Rhodotorula toruloides RHTO_05895 (Ubiquitin carboxyl-terminal hydrolase)

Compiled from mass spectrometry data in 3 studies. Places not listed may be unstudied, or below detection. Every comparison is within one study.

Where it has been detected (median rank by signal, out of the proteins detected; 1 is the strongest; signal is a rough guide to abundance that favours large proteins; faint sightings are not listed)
* cultured cells [#1000 of 2800 (3 studies, 840 to 1400)]

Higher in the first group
* Rhodotorula toruloides cells grown on xylose in batch bioreactors | 120 h stationary phase vs 48 h exponential phase | 1.9-fold (n=3)
* Rhodotorula toruloides cells grown on xylose in batch bioreactors | 168 h late stationary phase vs 48 h exponential phase | 1.9-fold (n=3)